Title: Homo sapiens ADGRL2 (Adhesion G protein-coupled receptor L2) (entries 1 to 150 of 301)

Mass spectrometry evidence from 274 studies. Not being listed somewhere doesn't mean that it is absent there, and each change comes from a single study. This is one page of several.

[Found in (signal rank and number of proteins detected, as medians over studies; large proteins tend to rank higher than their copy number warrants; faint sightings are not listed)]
* CHLA-266 cells  no. 620 of 2700 (1 study)
* cardiac organoids  no. 1300 of 6600 (1 study)
* IGROV1 cells  no. 1200 of 5200 (1 study)
* RD cells (Homo sapiens with Enterovirus A71)  no. 860 of 2600 (1 study)
* NIH:OVCAR-3 cells  no. 1400 of 4900 (1 study)
* KURAMOCHI cells  no. 1500 of 5100 (1 study)
* iPSC-derived neural cells  no. 2000 of 8300 (1 study)
* Flp-In T-REx 293 cells  no. 2100 of 8300 (1 study)
* A549-hACE2 cells  no. 1900 of 6700 (1 study)
* A549-hACE2 cells (Homo sapiens with Severe acute respiratory syndrome coronavirus 2)  no. 2000 of 6700 (1 study)
* lentoid bodies  no. 2200 of 8700 (1 study)
* skeletal muscle myotubes  no. 1500 of 3600 (1 study)
* intrahepatic cholangiocarcinoma cell lines  no. 1300 of 2700 (1 study)
* OVSAHO cells  no. 1700 of 5000 (1 study)
* neural stem cell spheroids  no. 1300 of 2600 (1 study)
* embryoid bodies  no. 2200 of 7200 (1 study)
* adipose-derived stem cells  no. 1400 of 3100 (1 study)
* urine  no. 1200 of 2200 (3 studies)
* coronary artery smooth muscle cells  no. 1800 of 3800 (1 study)
* iPSC-derived cardiomyocytes  no. 2700 of 8600 (2 studies, 2600 to 2800)
* induced neurons  no. 2600 of 7600 (3 studies, 2500 to 4300)
* MM6 cells  no. 2300 of 5900 (1 study)
* HEK293T cells (Homo sapiens with Severe acute respiratory syndrome coronavirus 2)  no. 2200 of 5200 (1 study)
* BT-549 cells  no. 2600 of 7200 (2 studies, 1500 to 3600)
* SaOS-2 cells  no. 2500 of 7000 (1 study)
* SK-MEL-147 cells  no. 2700 of 8000 (1 study)
* LPS141 cells  no. 2800 of 8200 (1 study)
* H9 embryonic stem cells  no. 2100 of 4600 (1 study)
* iPSC-derived neurons  no. 2800 of 8100 (3 studies, 2600 to 3200)
* iPSC-derived endothelial cells  no. 2600 of 6700 (1 study)
* Huh7 cells  no. 2700 of 7500 (8 studies, middle half 2600 to 2800)
* SH-SY5Y cells  no. 2700 of 7500 (12 studies, middle half 1900 to 3400)
* iPSC-derived neuronal cells  no. 2800 of 7600 (1 study)
* OVCAR-3 cells  no. 2800 of 7300 (1 study)
* Huh7 cells (Homo sapiens with Severe acute respiratory syndrome coronavirus 2)  no. 2900 of 7600 (1 study)
* neural progenitor cells  no. 2900 of 7500 (2 studies, 2300 to 3500)
* Mono-Mac-6 cells  no. 2600 of 6000 (1 study)
* iPSC-derived cardiac cells  no. 2800 of 6800 (1 study)
* iPSC-derived myoblasts  no. 2600 of 5700 (1 study)
* RH36 cells  no. 2200 of 4300 (1 study)
* brain organoids (Homo sapiens with Oropouche virus)  no. 2500 of 5200 (1 study)
* 3D bone model  no. 2000 of 3300 (1 study)
* iPSC-derived cardioids  no. 2400 of 4600 (1 study)
* organotypic epidermis  no. 2900 of 6700 (1 study)
* hESC-derived organoids  no. 3100 of 7200 (1 study)
* skin organoid epidermis  no. 3100 of 7100 (1 study)
* induced pluripotent stem cells  no. 3200 of 7500 (14 studies, middle half 2600 to 4100)
* Huh7 cells (Homo sapiens with MERS coronavirus)  no. 3000 of 6900 (1 study)
* neural stem cells  no. 3400 of 8400 (2 studies, 3000 to 3700)
* soleus muscle  no. 2800 of 5800 (1 study)
* MDA-MB-468 cells  no. 3200 of 7400 (2 studies, 2100 to 4300)
* iPSC-derived cortical neurons  no. 2800 of 5500 (2 studies, 2400 to 3200)
* UM-UC-3 cells  no. 2100 of 3100 (1 study)
* pheochromocytoma cells  no. 2300 of 3600 (1 study)
* renal proximal tubular epithelial cells  no. 3300 of 7500 (1 study)
* QBI-293 cells  no. 3200 of 7000 (1 study)
* embryonic stem cells  no. 3200 of 7100 (6 studies, 2000 to 5000)
* osteoblasts  no. 3300 of 7100 (1 study)
* liver  no. 2900 of 5600 (3 studies, 2300 to 3200)
* Flp-In 293 cells  no. 3400 of 7700 (1 study)
* pancreatic cancer cells  no. 2500 of 4000 (1 study)
* granulosa cells  no. 3000 of 5700 (1 study)
* endothelial cells  no. 2600 of 4300 (1 study)
* renal proximal tubular epithelial cells (Homo sapiens with BK polyomavirus)  no. 3500 of 7500 (1 study)
* D283 Med cells  no. 3900 of 9600 (1 study)
* 1321N1 cells  no. 4200 of 11000 (1 study)
* OV231 cells  no. 3500 of 7200 (1 study)
* THP-1 cells  no. 3000 of 5400 (4 studies, 2400 to 4300)
* Hs 578T cells  no. 3100 of 5500 (1 study)
* MCF10A cells  no. 3300 of 6300 (1 study)
* Huh7 cells (Homo sapiens with SARS coronavirus)  no. 3400 of 6500 (1 study)
* myocardium  no. 3300 of 6000 (1 study)
* 293T cells  no. 3800 of 7600 (1 study)
* cardiac endothelial cells  no. 4000 of 8400 (1 study)
* HEK293T cells  no. 3600 of 7000 (17 studies, middle half 3300 to 4000)
* liver endothelial cells  no. 4000 of 8400 (1 study)
* endothelial colony forming cells  no. 4000 of 8300 (1 study)
* 293T cells (Homo sapiens with Severe acute respiratory syndrome coronavirus 2)  no. 3800 of 7600 (1 study)
* PEO1 cells  no. 3500 of 6300 (1 study)
* blood outgrowth endothelial cells  no. 4100 of 8300 (1 study)
* cortical organoids  no. 3500 of 6100 (1 study)
* lung endothelial cells  no. 4100 of 8500 (1 study)
* NB1 cells  no. 4100 of 8300 (2 studies, 2100 to 6200)
* urothelial cells (Homo sapiens with BK polyomavirus)  no. 4000 of 7500 (1 study)
* HEK293 cells  no. 3900 of 7100 (24 studies, middle half 3400 to 4500)
* Huh1 cells  no. 3500 of 5900 (2 studies, 2300 to 4700)
* iPSC-derived astrocytes  no. 3800 of 6800 (4 studies, 2400 to 4600)
* kidney endothelial cells  no. 4200 of 8500 (1 study)
* substantia nigra  no. 3300 of 5200 (1 study)
* urothelial cells  no. 4000 of 7500 (1 study)
* HAP1 cells  no. 3900 of 7100 (1 study)
* HUVEC  no. 4000 of 7300 (2 studies, 3500 to 4400)
* gingival fibroblasts (Homo sapiens with Human alphaherpesvirus 1)  no. 3400 of 5200 (1 study)
* proximal tubular epithelial cells  no. 3800 of 6400 (1 study)
* NT2-D1 cells  no. 3300 of 4800 (1 study)
* U2OS cells  no. 4100 of 7200 (6 studies, 1100 to 5200)
* CaOV3 cells  no. 3500 of 5000 (1 study)
* KCNR cells  no. 4600 of 8700 (1 study)
* T-REx-293 cells  no. 4600 of 8900 (1 study)
* SU.86.86 cells  no. 4400 of 7900 (1 study)
* SK-N-BE(2) cells (Homo sapiens with Human alphaherpesvirus 3)  no. 3700 of 5600 (1 study)
* A549 cells (Homo sapiens with Influenza A virus)  no. 4600 of 8600 (1 study)
* pluripotent stem cells  no. 3800 of 5600 (1 study)
* aortic endothelial cells  no. 4700 of 8600 (1 study)
* lung  no. 4600 of 8300 (2 studies, 4000 to 5100)
* thoracic aorta  no. 4200 of 6800 (1 study)
* dermal microvascular endothelial cells  no. 4100 of 6500 (1 study)
* midbrain organoids  no. 4000 of 6300 (1 study)
* cerebral organoids  no. 4500 of 7700 (2 studies, 4300 to 4600)
* cholangiocytes  no. 4400 of 7500 (1 study)
* SK-N-BE(2) cells  no. 4200 of 6600 (2 studies, 3500 to 4900)
* kidney  no. 4200 of 6400 (1 study)
* OPM-2 cells  no. 4800 of 8100 (1 study)
* MM1 cells  no. 4100 of 5900 (1 study)
* brain endothelial cells  no. 4900 of 8500 (1 study)
* mammary xenograft tumor (Homo sapiens with Mus musculus)  no. 4800 of 8100 (1 study)
* hepatic stellate cells  no. 4300 of 6400 (1 study)
* Calu-3 cells (Homo sapiens with Severe acute respiratory syndrome coronavirus 2)  no. 4600 of 7400 (2 studies, 4100 to 5100)
* iPSC-derived retinal pigment epithelium  no. 4700 of 7600 (1 study)
* A549 cells  no. 4300 of 6500 (1 study)
* RD cells  no. 4700 of 7700 (2 studies, 2800 to 6700)
* SUM159PT cells  no. 4300 of 6400 (1 study)
* umbilical vein endothelial cells  no. 4300 of 6300 (2 studies, 4000 to 4500)
* PSN1 cells  no. 5100 of 8900 (1 study)
* trophectoderm-like cells  no. 5100 of 8600 (1 study)
* BE(2)-C cells  no. 4700 of 7400 (1 study)
* Calu-3 cells  no. 4900 of 7400 (1 study)
* BLM cells  no. 5100 of 7700 (1 study)
* breast  no. 4900 of 7300 (1 study)
* Mast97 cells  no. 5400 of 8700 (1 study)
* valve interstitial cells  no. 5100 of 7600 (1 study)
* HT-1080 cells  no. 5400 of 8500 (2 studies, 5000 to 5700)
* KYSE-270 cells  no. 5300 of 8300 (1 study)
* HEK293 Flp-In cells  no. 5400 of 8400 (1 study)
* PANC-1 cells  no. 5200 of 7800 (1 study)
* foreskin fibroblasts  no. 5100 of 7200 (1 study)
* MAST109 cells  no. 5600 of 8700 (1 study)
* IMR-90 cells  no. 5600 of 8500 (1 study)
* prostate cancer cells  no. 6000 of 9600 (1 study)
* SK-MEL-28 cells  no. 6500 of 11000 (1 study)
* iPSC-derived macrophages  no. 6200 of 9100 (1 study)
* HCT116 cells  no. 7200 of 11000 (1 study)

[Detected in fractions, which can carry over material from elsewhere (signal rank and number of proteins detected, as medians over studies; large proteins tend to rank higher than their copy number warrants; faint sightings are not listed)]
* THP-1 cells, cell surface  no. 19 of 540 (1 study)
* SH-SY5Y cells, cell surface  no. 78 of 2300 (1 study)
* OVCAR-8 cells, cell surface  no. 72 of 1300 (1 study)
* T128 cells, cell surface  no. 110 of 2800 (1 study)
* ARH-77 cells, cell surface  no. 150 of 2500 (1 study)
* MCF10A cells, extracellular vesicles  no. 97 of 1000 (1 study)
* L363 cells, cell surface  no. 190 of 3000 (1 study)
* pancreatic stellate cells, cell surface  no. 160 of 1800 (1 study)